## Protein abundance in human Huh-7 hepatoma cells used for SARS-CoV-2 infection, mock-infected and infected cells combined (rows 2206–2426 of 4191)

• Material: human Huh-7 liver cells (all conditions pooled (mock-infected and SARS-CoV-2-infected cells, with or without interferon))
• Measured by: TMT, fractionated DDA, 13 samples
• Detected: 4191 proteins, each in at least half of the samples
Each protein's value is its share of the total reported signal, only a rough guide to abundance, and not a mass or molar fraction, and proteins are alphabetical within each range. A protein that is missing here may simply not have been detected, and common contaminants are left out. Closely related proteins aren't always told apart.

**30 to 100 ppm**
{"gene": "AAK1", "accession": "Q6ZSR9", "name": "Uncharacterized protein FLJ45252"}
{"gene": "AARSD1", "accession": "Q9BTE6", "name": "Alanyl-tRNA editing protein Aarsd1"}
{"gene": "AATF", "accession": "Q9NY61", "name": "Protein AATF"}
{"gene": "ABCG2", "accession": "Q9UNQ0", "name": "Broad substrate specificity ATP-binding cassette transporter ABCG2"}
{"gene": "ACBD6", "accession": "Q9BR61", "name": "Acyl-CoA-binding domain-containing protein 6"}
{"gene": "ACTR10", "accession": "Q9NZ32", "name": "Actin-related protein 10"}
{"gene": "AGO2/AGO3", "accession": "Q9UKV8", "name": "Protein argonaute-2"}
{"gene": "AKAP8L", "accession": "Q9ULX6", "name": "A-kinase anchor protein 8-like"}
{"gene": "ALDH1L1", "accession": "O75891", "name": "Cytosolic 10-formyltetrahydrofolate dehydrogenase"}
{"gene": "ALDH1L2", "accession": "Q3SY69", "name": "Mitochondrial 10-formyltetrahydrofolate dehydrogenase"}
{"gene": "ANKFY1", "accession": "Q9P2R3", "name": "Rabankyrin-5"}
{"gene": "AP2A2", "accession": "O94973", "name": "AP-2 complex subunit alpha-2"}
{"gene": "APOA1", "accession": "P02647", "name": "Apolipoprotein A-I"}
{"gene": "APOOL", "accession": "Q6UXV4", "name": "MICOS complex subunit MIC27"}
{"gene": "ARAP1", "accession": "Q96P48", "name": "Arf-GAP with Rho-GAP domain, ANK repeat and PH domain-containing protein 1"}
{"gene": "ARHGAP1", "accession": "Q07960", "name": "Rho GTPase-activating protein 1"}
{"gene": "ARHGEF7", "accession": "Q14155", "name": "Rho guanine nucleotide exchange factor 7"}
{"gene": "ARID3A", "accession": "Q99856", "name": "AT-rich interactive domain-containing protein 3A"}
{"gene": "ARMCX3", "accession": "Q9UH62", "name": "Armadillo repeat-containing X-linked protein 3"}
{"gene": "AURKA", "accession": "O14965", "name": "Aurora kinase A"}
{"gene": "BCL2L1", "accession": "Q07817", "name": "Bcl-2-like protein 1"}
{"gene": "BRD4", "accession": "O60885", "name": "Bromodomain-containing protein 4"}
{"gene": "BRK1", "accession": "Q8WUW1", "name": "Protein BRICK1"}
{"gene": "BYSL", "accession": "Q13895", "name": "Bystin"}
{"gene": "CAMK2G", "accession": "Q13555", "name": "Calcium/calmodulin-dependent protein kinase type II subunit gamma"}
{"gene": "CARHSP1", "accession": "Q9Y2V2", "name": "Calcium-regulated heat-stable protein 1"}
{"gene": "CASP8", "accession": "Q14790", "name": "Caspase-8"}
{"gene": "CDC27", "accession": "P30260", "name": "Cell division cycle protein 27 homolog"}
{"gene": "CDK12", "accession": "Q9NYV4", "name": "Cyclin-dependent kinase 12"}
{"gene": "CERS2", "accession": "Q96G23", "name": "Ceramide synthase 2"}
{"gene": "CHD1L", "accession": "Q86WJ1", "name": "Chromodomain-helicase-DNA-binding protein 1-like"}
{"gene": "CHID1", "accession": "Q9BWS9", "name": "Chitinase domain-containing protein 1"}
{"gene": "CHMP5", "accession": "Q9NZZ3", "name": "Charged multivesicular body protein 5"}
{"gene": "CISD2", "accession": "Q8N5K1", "name": "CDGSH iron-sulfur domain-containing protein 2"}
{"gene": "CLEC3B", "accession": "P05452", "name": "Tetranectin"}
{"gene": "CLNS1A", "accession": "P54105", "name": "Methylosome subunit pICln"}
{"gene": "CMAS", "accession": "Q8NFW8", "name": "N-acylneuraminate cytidylyltransferase"}
{"gene": "CNOT3", "accession": "O75175", "name": "CCR4-NOT transcription complex subunit 3"}
{"gene": "COA3", "accession": "Q9Y2R0", "name": "Cytochrome c oxidase assembly factor 3 homolog, mitochondrial"}
{"gene": "COA6", "accession": "Q5JTJ3", "name": "Cytochrome c oxidase assembly factor 6 homolog"}
{"gene": "COL4A2", "accession": "P08572", "name": "Collagen alpha-2(IV) chain"}
{"gene": "COX14", "accession": "Q96I36", "name": "Cytochrome c oxidase assembly protein COX14"}
{"gene": "COX17", "accession": "Q14061", "name": "Cytochrome c oxidase copper chaperone"}
{"gene": "COX20", "accession": "Q5RI15", "name": "Cytochrome c oxidase assembly protein COX20, mitochondrial"}
{"gene": "CPSF2", "accession": "Q9P2I0", "name": "Cleavage and polyadenylation specificity factor subunit 2"}
{"gene": "CREB1/ATF1", "accession": "P16220", "name": "Cyclic AMP-responsive element-binding protein 1"}
{"gene": "CRNKL1", "accession": "Q9BZJ0", "name": "Crooked neck-like protein 1"}
{"gene": "CTCF", "accession": "P49711", "name": "Transcriptional repressor CTCF"}
{"gene": "CUL1", "accession": "Q13616", "name": "Cullin-1"}
{"gene": "DDX39A", "accession": "O00148", "name": "ATP-dependent RNA helicase DDX39A"}
{"gene": "DHCR7", "accession": "Q9UBM7", "name": "7-dehydrocholesterol reductase"}
{"gene": "DHX37", "accession": "Q8IY37", "name": "Probable ATP-dependent RNA helicase DHX37"}
{"gene": "DYNLL2", "accession": "Q96FJ2", "name": "Dynein light chain 2, cytoplasmic"}
{"gene": "DYNLT1", "accession": "P63172", "name": "Dynein light chain Tctex-type 1"}
{"gene": "EIF2D", "accession": "P41214", "name": "Eukaryotic translation initiation factor 2D"}
{"gene": "EIF4A2", "accession": "Q14240", "name": "Eukaryotic initiation factor 4A-II"}
{"gene": "EMC2", "accession": "Q15006", "name": "ER membrane protein complex subunit 2"}
{"gene": "ENY2", "accession": "Q9NPA8", "name": "Transcription and mRNA export factor ENY2"}
{"gene": "EPB41L1", "accession": "Q9H4G0", "name": "Band 4.1-like protein 1"}
{"gene": "EPS15L1", "accession": "Q9UBC2", "name": "Epidermal growth factor receptor substrate 15-like 1"}
{"gene": "ERAL1", "accession": "O75616", "name": "GTPase Era, mitochondrial"}
{"gene": "ERGIC3", "accession": "Q9Y282", "name": "Endoplasmic reticulum-Golgi intermediate compartment protein 3"}
{"gene": "EXOSC5", "accession": "Q9NQT4", "name": "Exosome complex component RRP46"}
{"gene": "FAM107B", "accession": "Q9H098", "name": "Protein FAM107B"}
{"gene": "FAM162A", "accession": "Q96A26", "name": "Protein FAM162A"}
{"gene": "FARSA", "accession": "Q9Y285", "name": "Phenylalanine--tRNA ligase alpha subunit"}
{"gene": "FASTKD5", "accession": "Q7L8L6", "name": "FAST kinase domain-containing protein 5, mitochondrial"}
{"gene": "FBLL1", "accession": "A6NHQ2", "name": "RNA 2'-O-methyltransferase FBLL1"}
{"gene": "FGA", "accession": "P02671", "name": "Fibrinogen alpha chain"}
{"gene": "FLOT2", "accession": "Q14254", "name": "Flotillin-2"}
{"gene": "FMR1", "accession": "Q06787", "name": "Fragile X messenger ribonucleoprotein 1"}
{"gene": "FOLR1", "accession": "P15328", "name": "Folate receptor alpha"}
{"gene": "FOXA2", "accession": "Q9Y261", "name": "Hepatocyte nuclear factor 3-beta"}
{"gene": "GLRX", "accession": "P35754", "name": "Glutaredoxin-1"}
{"gene": "GNAS", "accession": "P63092", "name": "Guanine nucleotide-binding protein G(s) subunit alpha isoforms short"}
{"gene": "GNB2", "accession": "P62879", "name": "Guanine nucleotide-binding protein G(I)/G(S)/G(T) subunit beta-2"}
{"gene": "GNG12", "accession": "Q9UBI6", "name": "Guanine nucleotide-binding protein G(I)/G(S)/G(O) subunit gamma-12"}
{"gene": "GXYLT1", "accession": "Q4G148", "name": "Glucoside xylosyltransferase 1"}
{"gene": "HBS1L", "accession": "Q9Y450", "name": "HBS1-like protein"}
{"gene": "HDAC1", "accession": "Q13547", "name": "Histone deacetylase 1"}
{"gene": "HJURP", "accession": "Q8NCD3", "name": "Holliday junction recognition protein"}
{"gene": "HSPE1-MOB4", "accession": "S4R3N1", "name": "10 kDa heat shock protein, mitochondrial"}
{"gene": "IDH3G", "accession": "P51553", "name": "Isocitrate dehydrogenase [NAD] subunit gamma, mitochondrial"}
{"gene": "JAG1", "accession": "P78504", "name": "Protein jagged-1"}
{"gene": "KDM1A", "accession": "O60341", "name": "Lysine-specific histone demethylase 1A"}
{"gene": "KDM3B", "accession": "Q7LBC6", "name": "Lysine-specific demethylase 3B"}
{"gene": "LAMP2", "accession": "P13473", "name": "Lysosome-associated membrane glycoprotein 2"}
{"gene": "LAS1L", "accession": "Q9Y4W2", "name": "Ribosomal biogenesis protein LAS1L"}
{"gene": "LPCAT1", "accession": "Q8NF37", "name": "Lysophosphatidylcholine acyltransferase 1"}
{"gene": "LSM14B", "accession": "Q9BX40", "name": "Protein LSM14 homolog B"}
{"gene": "LSM3", "accession": "P62310", "name": "U6 snRNA-associated Sm-like protein LSm3"}
{"gene": "MAT2B", "accession": "Q9NZL9", "name": "Methionine adenosyltransferase 2 subunit beta"}
{"gene": "MBNL1", "accession": "Q9NR56", "name": "Muscleblind-like protein 1"}
{"gene": "MCAM", "accession": "P43121", "name": "Cell surface glycoprotein MUC18"}
{"gene": "MCCC1", "accession": "Q96RQ3", "name": "Methylcrotonoyl-CoA carboxylase subunit alpha, mitochondrial"}
{"gene": "MDC1", "accession": "Q14676", "name": "Mediator of DNA damage checkpoint protein 1"}
{"gene": "MEPCE", "accession": "Q7L2J0", "name": "7SK snRNA methylphosphate capping enzyme"}
{"gene": "METTL3", "accession": "Q86U44", "name": "N(6)-adenosine-methyltransferase catalytic subunit METTL3"}
{"gene": "MICOS10", "accession": "Q5TGZ0", "name": "MICOS complex subunit MIC10"}
{"gene": "MNAT1", "accession": "P51948", "name": "CDK-activating kinase assembly factor MAT1"}
{"gene": "MORF4L2", "accession": "Q15014", "name": "Mortality factor 4-like protein 2"}
{"gene": "MPI", "accession": "P34949", "name": "Mannose-6-phosphate isomerase"}
{"gene": "MRM3", "accession": "Q9HC36", "name": "rRNA methyltransferase 3, mitochondrial"}
{"gene": "MRPL17", "accession": "Q9NRX2", "name": "Large ribosomal subunit protein bL17m"}
{"gene": "MRPL19", "accession": "P49406", "name": "Large ribosomal subunit protein bL19m"}
{"gene": "MRPL27", "accession": "Q9P0M9", "name": "Large ribosomal subunit protein bL27m"}
{"gene": "MRPL44", "accession": "Q9H9J2", "name": "Large ribosomal subunit protein mL44"}
{"gene": "MRPL46", "accession": "Q9H2W6", "name": "Large ribosomal subunit protein mL46"}
{"gene": "MRPL47", "accession": "Q9HD33", "name": "Large ribosomal subunit protein uL29m"}
{"gene": "MRPL57", "accession": "Q9BQC6", "name": "Large ribosomal subunit protein mL63"}
{"gene": "MRPS18A", "accession": "Q9NVS2", "name": "Large ribosomal subunit protein mL66"}
{"gene": "MRPS30", "accession": "Q9NP92", "name": "Large ribosomal subunit protein mL65"}
{"gene": "MRPS35", "accession": "P82673", "name": "Small ribosomal subunit protein mS35"}
{"gene": "MT-CO2", "accession": "P00403", "name": "Cytochrome c oxidase subunit 2"}
{"gene": "MVD", "accession": "P53602", "name": "Diphosphomevalonate decarboxylase"}
{"gene": "MYO1D", "accession": "O94832", "name": "Unconventional myosin-Id"}
{"gene": "NDUFA10", "accession": "O95299", "name": "NADH dehydrogenase [ubiquinone] 1 alpha subcomplex subunit 10, mitochondrial"}
{"gene": "NDUFA7", "accession": "O95182", "name": "NADH dehydrogenase [ubiquinone] 1 alpha subcomplex subunit 7"}
{"gene": "NDUFA9", "accession": "Q16795", "name": "NADH dehydrogenase [ubiquinone] 1 alpha subcomplex subunit 9, mitochondrial"}
{"gene": "NDUFAF7", "accession": "Q7L592", "name": "Protein arginine methyltransferase NDUFAF7, mitochondrial"}
{"gene": "NDUFS5", "accession": "O43920", "name": "NADH dehydrogenase [ubiquinone] iron-sulfur protein 5"}
{"gene": "NECAP2", "accession": "Q9NVZ3", "name": "Adaptin ear-binding coat-associated protein 2"}
{"gene": "NELFA", "accession": "Q9H3P2", "name": "Negative elongation factor A"}
{"gene": "NIPSNAP2", "accession": "O75323", "name": "Protein NipSnap homolog 2"}
{"gene": "NOL10", "accession": "Q9BSC4", "name": "Nucleolar protein 10"}
{"gene": "NOL6", "accession": "Q9H6R4", "name": "Nucleolar protein 6"}
{"gene": "NOL9", "accession": "Q5SY16", "name": "Polynucleotide 5'-hydroxyl-kinase NOL9"}
{"gene": "NOPCHAP1", "accession": "Q8N5I9", "name": "NOP protein chaperone 1"}
{"gene": "NPLOC4", "accession": "Q8TAT6", "name": "Nuclear protein localization protein 4 homolog"}
{"gene": "NQO2", "accession": "P16083", "name": "Ribosyldihydronicotinamide dehydrogenase [quinone]"}
{"gene": "NRBP1", "accession": "Q9UHY1", "name": "Nuclear receptor-binding protein"}
{"gene": "NT5C", "accession": "Q8TCD5", "name": "5'(3')-deoxyribonucleotidase, cytosolic type"}
{"gene": "NUBP2", "accession": "Q9Y5Y2", "name": "Cytosolic Fe-S cluster assembly factor NUBP2"}
{"gene": "NUP107", "accession": "P57740", "name": "Nuclear pore complex protein Nup107"}
{"gene": "NUP210", "accession": "Q8TEM1", "name": "Nuclear pore membrane glycoprotein 210"}
{"gene": "OBSL1", "accession": "O75147", "name": "Obscurin-like protein 1"}
{"gene": "OSBPL9", "accession": "Q96SU4", "name": "Oxysterol-binding protein-related protein 9"}
{"gene": "PAAF1", "accession": "Q9BRP4", "name": "Proteasomal ATPase-associated factor 1"}
{"gene": "PACSIN3", "accession": "Q9UKS6", "name": "Protein kinase C and casein kinase substrate in neurons protein 3"}
{"gene": "PARN", "accession": "O95453", "name": "Poly(A)-specific ribonuclease PARN"}
{"gene": "PC", "accession": "P11498", "name": "Pyruvate carboxylase, mitochondrial"}
{"gene": "PCM1", "accession": "Q15154", "name": "Pericentriolar material 1 protein"}
{"gene": "PDHX", "accession": "O00330", "name": "Pyruvate dehydrogenase protein X component, mitochondrial"}
{"gene": "PELO", "accession": "Q9BRX2", "name": "Protein pelota homolog"}
{"gene": "PFDN6", "accession": "O15212", "name": "Prefoldin subunit 6"}
{"gene": "PGRMC2", "accession": "O15173", "name": "Membrane-associated progesterone receptor component 2"}
{"gene": "PNO1", "accession": "Q9NRX1", "name": "RNA-binding protein PNO1"}
{"gene": "POLR2H", "accession": "P52434", "name": "DNA-directed RNA polymerases I, II, and III subunit RPABC3"}
{"gene": "POLR2L", "accession": "P62875", "name": "DNA-directed RNA polymerases I, II, and III subunit RPABC5"}
{"gene": "POM121/POM121C", "accession": "Q96HA1", "name": "Nuclear envelope pore membrane protein POM 121"}
{"gene": "PPP1CC", "accession": "P36873", "name": "Serine/threonine-protein phosphatase PP1-gamma catalytic subunit"}
{"gene": "PRCC", "accession": "Q92733", "name": "Proline-rich protein PRCC"}
{"gene": "PROSER2", "accession": "Q86WR7", "name": "Proline and serine-rich protein 2"}
{"gene": "PRPF31", "accession": "Q8WWY3", "name": "U4/U6 small nuclear ribonucleoprotein Prp31"}
{"gene": "PTN", "accession": "P21246", "name": "Pleiotrophin"}
{"gene": "PTP4A2/PTP4A1", "accession": "Q12974", "name": "Protein tyrosine phosphatase type IVA 2"}
{"gene": "PTPA", "accession": "Q15257", "name": "Serine/threonine-protein phosphatase 2A activator"}
{"gene": "RAB35", "accession": "Q15286", "name": "Ras-related protein Rab-35"}
{"gene": "RBM19", "accession": "Q9Y4C8", "name": "Probable RNA-binding protein 19"}
{"gene": "RCL1", "accession": "Q9Y2P8", "name": "RNA 3'-terminal phosphate cyclase-like protein"}
{"gene": "REPIN1", "accession": "Q9BWE0", "name": "DNA-binding protein REPIN1"}
{"gene": "RHOC", "accession": "P08134", "name": "Rho-related GTP-binding protein RhoC"}
{"gene": "RIOX2", "accession": "Q8IUF8", "name": "Ribosomal oxygenase 2"}
{"gene": "RO60", "accession": "P10155", "name": "RNA-binding protein RO60"}
{"gene": "RPS28", "accession": "P62857", "name": "Small ribosomal subunit protein eS28"}
{"gene": "RSRC2", "accession": "Q7L4I2", "name": "Arginine/serine-rich coiled-coil protein 2"}
{"gene": "RTKN", "accession": "Q9BST9", "name": "Rhotekin"}
{"gene": "SCYL1", "accession": "Q96KG9", "name": "N-terminal kinase-like protein"}
{"gene": "SEC24D", "accession": "O94855", "name": "Protein transport protein Sec24D"}
{"gene": "SMAD4", "accession": "Q13485", "name": "Mothers against decapentaplegic homolog 4"}
{"gene": "SMS", "accession": "P52788", "name": "Spermine synthase"}
{"gene": "SPAG5", "accession": "Q96R06", "name": "Sperm-associated antigen 5"}
{"gene": "SRA1", "accession": "Q9HD15", "name": "Steroid receptor RNA activator 1"}
{"gene": "SRPRA", "accession": "P08240", "name": "Signal recognition particle receptor subunit alpha"}
{"gene": "SSR3", "accession": "Q9UNL2", "name": "Translocon-associated protein subunit gamma"}
{"gene": "SSU72", "accession": "Q9NP77", "name": "RNA polymerase II subunit A C-terminal domain phosphatase SSU72"}
{"gene": "STAMBP", "accession": "O95630", "name": "STAM-binding protein"}
{"gene": "STAU2", "accession": "Q9NUL3", "name": "Double-stranded RNA-binding protein Staufen homolog 2"}
{"gene": "STX12", "accession": "Q86Y82", "name": "Syntaxin-12"}
{"gene": "SUN2", "accession": "Q9UH99", "name": "SUN domain-containing protein 2"}
{"gene": "SUPT4H1", "accession": "P63272", "name": "Transcription elongation factor SPT4"}
{"gene": "SZRD1", "accession": "Q7Z422", "name": "SUZ RNA-binding domain-containing"}
{"gene": "TAGLN", "accession": "Q01995", "name": "Transgelin"}
{"gene": "TBC1D15", "accession": "Q8TC07", "name": "TBC1 domain family member 15"}
{"gene": "TBRG4", "accession": "Q969Z0", "name": "FAST kinase domain-containing protein 4"}
{"gene": "TEAD1/TEAD4/TEAD3/…", "accession": "P28347", "name": "Transcriptional enhancer factor TEF-1"}
{"gene": "TECR", "accession": "Q9NZ01", "name": "Very-long-chain enoyl-CoA reductase"}
{"gene": "TF", "accession": "P02787", "name": "Serotransferrin"}
{"gene": "TGOLN2", "accession": "O43493", "name": "Trans-Golgi network integral membrane protein 2"}
{"gene": "THOC1", "accession": "Q96FV9", "name": "THO complex subunit 1"}
{"gene": "THOC3", "accession": "Q96J01", "name": "THO complex subunit 3"}
{"gene": "TINAGL1", "accession": "Q9GZM7", "name": "Tubulointerstitial nephritis antigen-like"}
{"gene": "TM9SF4", "accession": "Q92544", "name": "Transmembrane 9 superfamily member 4"}
{"gene": "TMED7", "accession": "Q9Y3B3", "name": "Transmembrane emp24 domain-containing protein 7"}
{"gene": "TMEM109", "accession": "Q9BVC6", "name": "Voltage-gated monoatomic cation channel TMEM109"}
{"gene": "TMEM263", "accession": "Q8WUH6", "name": "Transmembrane protein 263"}
{"gene": "TMX1", "accession": "Q9H3N1", "name": "Thioredoxin-related transmembrane protein 1"}
{"gene": "TOM1", "accession": "O60784", "name": "Target of Myb1 membrane trafficking protein"}
{"gene": "TOX4", "accession": "O94842", "name": "TOX high mobility group box family member 4"}
{"gene": "TRIM21", "accession": "P19474", "name": "E3 ubiquitin-protein ligase TRIM21"}
{"gene": "TRIM33", "accession": "Q9UPN9", "name": "E3 ubiquitin-protein ligase TRIM33"}
{"gene": "TRIP12", "accession": "Q14669", "name": "E3 ubiquitin-protein ligase TRIP12"}
{"gene": "TRIP13", "accession": "Q15645", "name": "Pachytene checkpoint protein 2 homolog"}
{"gene": "TRIP6", "accession": "Q15654", "name": "Thyroid receptor-interacting protein 6"}
{"gene": "TTC9C", "accession": "Q8N5M4", "name": "Tetratricopeptide repeat protein 9C"}
{"gene": "UFC1", "accession": "Q9Y3C8", "name": "Ubiquitin-fold modifier-conjugating enzyme 1"}
{"gene": "UIMC1", "accession": "Q96RL1", "name": "BRCA1-A complex subunit RAP80"}
{"gene": "UPF3B", "accession": "Q9BZI7", "name": "Regulator of nonsense transcripts 3B"}
{"gene": "UPP1", "accession": "Q16831", "name": "Uridine phosphorylase 1"}
{"gene": "UQCRQ", "accession": "O14949", "name": "Cytochrome b-c1 complex subunit 8"}
{"gene": "USP39", "accession": "Q53GS9", "name": "Ubiquitin carboxyl-terminal hydrolase 39"}
{"gene": "VAMP3", "accession": "Q15836", "name": "Vesicle-associated membrane protein 3"}
{"gene": "VPS28", "accession": "Q9UK41", "name": "Vacuolar protein sorting-associated protein 28 homolog"}
{"gene": "WDR44", "accession": "Q5JSH3", "name": "WD repeat-containing protein 44"}
{"gene": "YTHDF3", "accession": "Q7Z739", "name": "YTH domain-containing family protein 3"}
{"gene": "ZC3H14", "accession": "Q6PJT7", "name": "Zinc finger CCCH domain-containing protein 14"}
{"gene": "ZC3H7A", "accession": "Q8IWR0", "name": "Zinc finger CCCH domain-containing protein 7A"}
{"gene": "ZCCHC8", "accession": "Q6NZY4", "name": "Zinc finger CCHC domain-containing protein 8"}
{"gene": "ZMPSTE24", "accession": "O75844", "name": "CAAX prenyl protease 1 homolog"}
{"gene": "ZMYND8", "accession": "Q9ULU4", "name": "MYND-type zinc finger-containing chromatin reader ZMYND8"}
{"gene": "ZNF687", "accession": "Q8N1G0", "name": "Zinc finger protein 687"}